# PF3D7_1405500 – COBW domain-containing protein 1, putative in Plasmodium falciparum

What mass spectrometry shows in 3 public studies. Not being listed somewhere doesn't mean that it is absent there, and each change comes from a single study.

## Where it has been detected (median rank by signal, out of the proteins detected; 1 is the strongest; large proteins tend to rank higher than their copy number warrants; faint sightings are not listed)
• cultured cells	#1800 of 3800 (2 studies, 1300 to 2300)
• gametocytes	#2300 of 4700 (1 study)
• asexual blood stage (Plasmodium falciparum with Homo sapiens)	#3600 of 5900 (1 study)